**Caenorhabditis elegans CELE_ZK154.1 (Apple domain-containing protein)**

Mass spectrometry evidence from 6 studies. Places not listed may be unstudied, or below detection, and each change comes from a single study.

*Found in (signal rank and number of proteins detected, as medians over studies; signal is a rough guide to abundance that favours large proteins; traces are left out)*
- young adult: rank 2500 of 5200 (2 studies, 2400 to 2700)
- whole organism: rank 2900 of 5300 (1 study)
- whole animal: rank 3700 of 6000 (1 study)

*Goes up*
- L3 larvae (exiting dauer) vs dauer larvae [whole daf-2(e1370) mutant Caenorhabditis elegans larvae]: quantified only in L3 larva (n=3)

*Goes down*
- UV-B (60 mJ/cm2, 6 h) vs mock treatment [whole L1 larvae of Caenorhabditis elegans (wild type N2)]: 1.9x (n=5)
- UV-B (60 mJ/cm2, 6 h) vs mock treatment [whole L1 larvae of Caenorhabditis elegans lin-52(n771) mutants]: 2.1x (n=5)
- cisplatin (300 ug/ml, 6 h) vs untreated [1-day-old adult Caenorhabditis elegans wild-type worms]: 12x (n=4)
- cisplatin (300 ug/ml, 6 h) vs untreated, in sek-1 mutants [1-day-old adult Caenorhabditis elegans sek-1 mutant worms]: 2.4x (n=4)